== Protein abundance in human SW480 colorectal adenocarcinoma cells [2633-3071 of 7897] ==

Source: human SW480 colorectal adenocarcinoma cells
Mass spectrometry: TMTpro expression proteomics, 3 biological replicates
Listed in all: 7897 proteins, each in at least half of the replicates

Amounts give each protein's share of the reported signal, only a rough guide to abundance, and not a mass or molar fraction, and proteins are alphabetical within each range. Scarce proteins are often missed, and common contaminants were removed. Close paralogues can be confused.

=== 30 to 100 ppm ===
AAAS [Q9NRG9]; AAR2 [Q9Y312]; ABHD10 [Q9NUJ1]; ABT1 [Q9ULW3]; ACAA1 [P09110]; ACAD8 [Q9UKU7]; ACADSB [P45954]; ACAP2 [Q15057]; ACP2 [P11117]; ACTR10 [Q9NZ32]; ACYP1 [P07311]; ACYP2 [P14621]; ADA [P00813]; ADAM17 [P78536]; ADISSP [Q9GZN8]; ADO [Q96SZ5]; AGFG1 [P52594]; ALG1 [Q9BT22].
ALKBH5 [Q6P6C2]; ANAPC5 [Q9UJX4]; ANKMY2 [Q8IV38]; APOOL [Q6UXV4]; ARAF [P10398]; ARF5 [P84085]; ARF6 [P62330]; ARHGAP18 [Q8N392]; ARHGAP4 [P98171]; ARHGAP5 [Q13017]; ASAH1 [Q13510]; ATF7IP [Q6VMQ6]; ATG16L1 [Q676U5]; ATG4B [Q9Y4P1]; ATP11C [Q8NB49]; ATP13A1 [Q9HD20]; ATP6V1D [Q9Y5K8]; BABAM2 [Q9NXR7].
BAX [Q07812]; BAZ2A [Q9UIF9]; BCAM [P50895]; BCKDHA [P12694]; BCL10 [O95999]; BCL2L1 [Q07817]; BET1 [O15155]; BPHL [Q86WA6]; BRCC3 [P46736]; BRD2 [P25440]; C17orf75 [Q9HAS0]; C19orf53 [Q9UNZ5]; C9orf78 [Q9NZ63]; CAMSAP3 [Q9P1Y5]; CAPG [P40121]; CARHSP1 [Q9Y2V2]; CASP6 [P55212]; CC2D1A [Q6P1N0].
CCDC12 [Q8WUD4]; CCDC186 [Q7Z3E2]; CCDC22 [O60826]; CCDC43 [Q96MW1]; CCDC50 [Q8IVM0]; CCDC51 [Q96ER9]; CCDC9 [Q9Y3X0]; CCNH [P51946]; CCZ1B [P86790]; CDCP1 [Q9H5V8]; CDH1 [P12830]; CDK2 [P24941]; CDK5RAP2 [Q96SN8]; CDK8 [P49336]; CDKN2AIP [Q9NXV6]; CEP290 [O15078]; CERT1 [Q9Y5P4]; CFAP20 [Q9Y6A4].
CFL2 [Q9Y281]; CHCHD6 [Q9BRQ6]; CHML [P26374]; CIP2A [Q8TCG1]; CKAP2 [Q8WWK9]; CKS1B [P61024]; CLPTM1 [O96005]; CLTB [P09497]; CMSS1 [Q9BQ75]; CNOT2 [Q9NZN8]; CNPY4 [Q8N129]; COG4 [Q9H9E3]; COMMD9 [Q9P000]; COPS7A [Q9UBW8]; CORO7 [P57737]; COX6B1 [P14854]; COX7B [P24311]; CPPED1 [Q9BRF8].
CRK [P46108]; CWC22 [Q9HCG8]; CYB5A [P00167]; CYB5R1 [Q9UHQ9]; CYB5R3 [P00387]; CZIB [Q9NWV4]; DCTN3 [O75935]; DCTPP1 [Q9H773]; DDX55 [Q8NHQ9]; DHFR [P00374]; DHX37 [Q8IY37]; DLGAP4 [Q9Y2H0]; DNAJC10 [Q8IXB1]; DNASE2 [O00115]; DPEP1 [P16444]; DPYSL5 [Q9BPU6]; DR1 [Q01658]; DYNLRB1 [Q9NP97].
EEPD1 [Q7L9B9]; EHMT1 [Q9H9B1]; ELOC [Q15369]; ELP3 [Q9H9T3]; ELP4 [Q96EB1]; EMC10 [Q5UCC4]; EMC8 [O43402]; ENAH [Q8N8S7]; EPN1 [Q9Y6I3]; EPPK1 [P58107]; EPS8L3 [Q8TE67]; ERBIN [Q96RT1]; ERCC6L [Q2NKX8]; ESPN [B1AK53]; EXOC2 [Q96KP1]; EXOC3 [O60645]; EXOC7 [Q9UPT5]; FAM111B [Q6SJ93].
FAM118B [Q9BPY3]; FANCD2 [Q9BXW9]; FASTKD5 [Q7L8L6]; FAT1 [Q14517]; FDXR [P22570]; FKBP11 [Q9NYL4]; FLAD1 [Q8NFF5]; FNBP4 [Q8N3X1]; FNDC3A [Q9Y2H6]; FNTA [P49354]; FOLR1 [P15328]; FSAF1 [Q8NDD1]; GABARAPL2 [P60520]; GAK [O14976]; GALK1 [P51570]; GATD1 [Q8NB37]; GDA [Q9Y2T3]; GDAP1 [Q8TB36].
GEMIN6 [Q8WXD5]; GFUS [Q13630]; GGPS1 [O95749]; GLYR1 [Q49A26]; GMPPB [Q9Y5P6]; GNAQ [P50148]; GNB2 [P62879]; GOPC [Q9HD26]; GOSR1 [O95249]; GPATCH1 [Q9BRR8]; GTF2B [Q00403]; GTF2E2 [P29084]; GTF3C3 [Q9Y5Q9]; H2BC14 [Q99879]; H3C15 [Q71DI3]; HACD2 [Q6Y1H2]; HDGFL3 [Q9Y3E1]; HDHD5 [Q9BXW7].
HEATR3 [Q7Z4Q2]; HEBP2 [Q9Y5Z4]; HECTD1 [Q9ULT8]; HIBADH [P31937]; HINT2 [Q9BX68]; HLA-A [P04439]; HMMR [O75330]; HPF1 [Q9NWY4]; HSPA13 [P48723]; IAH1 [Q2TAA2]; IFT25 [Q9Y547]; INCENP [Q9NQS7]; INTS11 [Q5TA45]; INTS7 [Q9NVH2]; INTS9 [Q9NV88]; IRF2BP2 [Q7Z5L9]; ISOC2 [Q96AB3]; ITCH [Q96J02].
ITPRID2 [P28290]; KCMF1 [Q9P0J7]; KEAP1 [Q14145]; KIAA1143 [Q96AT1]; KIF1B [O60333]; KIF3B [O15066]; KIF3C [O14782]; KIFBP [Q96EK5]; KMT2A [Q03164]; KNSTRN [Q9Y448]; LCLAT1 [Q6UWP7]; LCMT1 [Q9UIC8]; LEMD2 [Q8NC56]; LENG8 [Q96PV6]; LMAN2L [Q9H0V9]; LMCD1 [Q9NZU5]; LPP [Q93052]; LUZP1 [Q86V48].
MAIP1 [Q8WWC4]; MAOB [P27338]; MAP1S [Q66K74]; MAP2K2 [P36507]; MAP4K5 [Q9Y4K4]; MAP7D1 [Q3KQU3]; MAPK14 [Q16539]; MAPRE2 [Q15555]; MCU [Q8NE86]; MED1 [Q15648]; METAP1 [P53582]; METTL13 [Q8N6R0]; METTL16 [Q86W50]; METTL3 [Q86U44]; MGME1 [Q9BQP7]; MKRN2 [Q9H000]; MMS19 [Q96T76]; MMUT [P22033].
MPZL1 [O95297]; MRPL1 [Q9BYD6]; MRPL10 [Q7Z7H8]; MRPL16 [Q9NX20]; MRPL19 [P49406]; MRPL2 [Q5T653]; MRPL24 [Q96A35]; MRPL28 [Q13084]; MRPL41 [Q8IXM3]; MRPL43 [Q8N983]; MRPL9 [Q9BYD2]; MRPS11 [P82912]; MSH3 [P20585]; MTCL2 [O94964]; MTRR [Q9UBK8]; MVD [P53602]; MVK [Q03426]; MVP [Q14764].
MYEF2 [Q9P2K5]; MYO1E [Q12965]; NACC1 [Q96RE7]; NARS2 [Q96I59]; NCAPD3 [P42695]; NCOR1 [O75376]; NCOR2 [Q9Y618]; NDUFB10 [O96000]; NDUFS5 [O43920]; NELFA [Q9H3P2]; NEMF [O60524]; NHERF2 [Q15599]; NHP2 [Q9NX24]; NIF3L1 [Q9GZT8]; NIPSNAP3A [Q9UFN0]; NOC4L [Q9BVI4]; NOL9 [Q5SY16]; NOP10 [Q9NPE3].
NOPCHAP1 [Q8N5I9]; NPC1 [O15118]; NSRP1 [Q9H0G5]; NT5C [Q8TCD5]; NTMT1 [Q9BV86]; NUDCD2 [Q8WVJ2]; NUP62 [P37198]; NXT2 [Q9NPJ8]; OCRL [Q01968]; OS9 [Q13438]; OSTF1 [Q92882]; PACSIN3 [Q9UKS6]; PAM16 [Q9Y3D7]; PARG [Q86W56]; PAXBP1 [Q9Y5B6]; PCF11 [O94913]; PCLAF [Q15004]; PDCD2L [Q9BRP1].
PDPR [Q8NCN5]; PELP1 [Q8IZL8]; PFKFB2 [O60825]; PHF14 [O94880]; PHLDB2 [Q86SQ0]; PINX1 [Q96BK5]; PITHD1 [Q9GZP4]; PLD3 [Q8IV08]; PLIN2 [Q99541]; PLXNA1 [Q9UIW2]; POLD3 [Q15054]; POLG [P54098]; POLRMT [O00411]; PPIP5K2 [O43314]; PPM1A [P35813]; PPM1B [O75688]; PPOX [P50336]; PPP1R21 [Q6ZMI0].
PPP1R9A [Q9ULJ8]; PPP2R1B [P30154]; PPP2R5E [Q16537]; PPP3R1 [P63098]; PPP4C [P60510]; PPP4R1 [Q8TF05]; PRCC [Q92733]; PRCP [P42785]; PRKAG1 [P54619]; PRKCD [Q05655]; PRPF38B [Q5VTL8]; PTK2 [Q05397]; PTRH2 [Q9Y3E5]; PURA [Q00577]; PWP1 [Q13610]; QTRT1 [Q9BXR0]; RAB12 [Q6IQ22]; RAB20 [Q9NX57].
RAB9A [P51151]; RALGAPA2 [Q2PPJ7]; RANBP10 [Q6VN20]; RAVER1 [Q8IY67]; RBM12B [Q8IXT5]; RBM6 [P78332]; RBMS2 [Q15434]; RCN2 [Q14257]; RCOR1 [Q9UKL0]; REPIN1 [Q9BWE0]; RFX7 [Q2KHR2]; RHOT2 [Q8IXI1]; RIOK1 [Q9BRS2]; RMDN1 [Q96DB5]; RNF214 [Q8ND24]; RPL36AL [Q969Q0]; RPP40 [O75818]; RPUSD2 [Q8IZ73].
RRP7A [Q9Y3A4]; RRP8 [O43159]; S100A16 [Q96FQ6]; SCAF1 [Q9H7N4]; SCAMP1 [O15126]; SCAMP3 [O14828]; SCLY [Q96I15]; SDF2L1 [Q9HCN8]; SEC23A [Q15436]; SEC62 [Q99442]; SENP3 [Q9H4L4]; SEPTIN10 [Q9P0V9]; SEPTIN6 [Q14141]; SF3B4 [Q15427]; SFSWAP [Q12872]; SH3BP1 [Q9Y3L3]; SKIC2 [Q15477]; SKIL [P12757].
SLC25A1 [P53007]; SLC39A14 [Q15043]; SLC7A1 [P30825]; SLMAP [Q14BN4]; SLX9 [Q9NSI2]; SMARCD1 [Q96GM5]; SMC5 [Q8IY18]; SNAP23 [O00161]; SNTB1 [Q13884]; SNX27 [Q96L92]; SPANXB1 [Q9NS25]; SPAST [Q9UBP0]; SPECC1L [Q69YQ0]; SPINT1 [O43278]; SPOUT1 [Q5T280]; SRPK1 [Q96SB4]; SSU72 [Q9NP77]; STARD3NL [O95772].
STARD7 [Q9NQZ5]; STAU2 [Q9NUL3]; STIM1 [Q13586]; STUB1 [Q9UNE7]; SUMF2 [Q8NBJ7]; SUPV3L1 [Q8IYB8]; SURF6 [O75683]; SYNE3 [Q6ZMZ3]; SYNRG [Q9UMZ2]; SYT1 [P21579]; TAGLN [Q01995]; TAOK1 [Q7L7X3]; TARS2 [Q9BW92]; TBC1D15 [Q8TC07]; TBC1D4 [O60343]; TBCD [Q9BTW9]; TEAD1 [P28347]; TELO2 [Q9Y4R8].
TERF2IP [Q9NYB0]; TFAP4 [Q01664]; THNSL1 [Q8IYQ7]; TIGAR [Q9NQ88]; TIMELESS [Q9UNS1]; TIMM21 [Q9BVV7]; TMED1 [Q13445]; TMED5 [Q9Y3A6]; TMEM109 [Q9BVC6]; TMEM70 [Q9BUB7]; TMEM87A [Q8NBN3]; TMT1B [Q6UX53]; TOR1AIP2 [Q8NFQ8]; TRAFD1 [O14545]; TRAPPC3 [O43617]; TRIM33 [Q9UPN9]; TRIO [O75962]; TRIP10 [Q15642].
TSEN34 [Q9BSV6]; TSG101 [Q99816]; TSPAN3 [O60637]; TSPO [P30536]; TSR2 [Q969E8]; TST [Q16762]; TUBG1 [P23258]; TUBGCP3 [Q96CW5]; TXN2 [Q99757]; TXNDC12 [O95881]; UBE2D3 [P61077]; UBE4B [O95155]; UBQLN2 [Q9UHD9]; UBQLN4 [Q9NRR5]; UBXN4 [Q92575]; USP19 [O94966]; USP22 [Q9UPT9]; USP36 [Q9P275].
UTP25 [Q68CQ4]; VAMP3 [Q15836]; VAMP7 [P51809]; VAMP8 [Q9BV40]; VIRMA [Q69YN4]; VPS11 [Q9H270]; VPS13A [Q96RL7]; VPS45 [Q9NRW7]; VPS50 [Q96JG6]; VPS51 [Q9UID3]; VWA8 [A3KMH1]; WDR55 [Q9H6Y2]; WRNIP1 [Q96S55]; XRCC4 [Q13426]; YBX3 [P16989]; YTHDC2 [Q9H6S0]; YTHDF1 [Q9BYJ9]; ZC3H7A [Q8IWR0].
ZC3HC1 [Q86WB0]; ZFPL1 [O95159]; ZNF609 [O15014]; ZNF706 [Q9Y5V0]; ZNF845 [Q96IR2]; ZNRD2 [O60232]; ZZEF1 [O43149].